C4B63_81g42 (Transmembrane emp24 domain-containing protein), Trypanosoma cruzi

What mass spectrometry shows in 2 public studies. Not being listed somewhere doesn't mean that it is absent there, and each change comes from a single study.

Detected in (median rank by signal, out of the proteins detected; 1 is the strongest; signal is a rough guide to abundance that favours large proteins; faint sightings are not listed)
* trypomastigotes  #800 of 2300 (1 study)
* cultured cells (Trypanosoma cruzi with Rattus norvegicus)  #1100 of 3100 (1 study)
* cultured cells  #1400 of 3200 (1 study)

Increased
* Trypanosoma cruzi Sylvio X10 amastigotes purified from infected H9-C2 cardiomyocyte cultures vs Trypanosoma cruzi Sylvio X10 epimastigotes from axenic culture | amastigotes vs epimastigotes | 1.4× (n=4)
* Trypanosoma cruzi Sylvio X10 cell culture-derived trypomastigotes from infected H9-C2 cardiomyocyte cultures vs Trypanosoma cruzi Sylvio X10 epimastigotes from axenic culture | cell-derived trypomastigotes vs epimastigotes | 1.5× (n=4)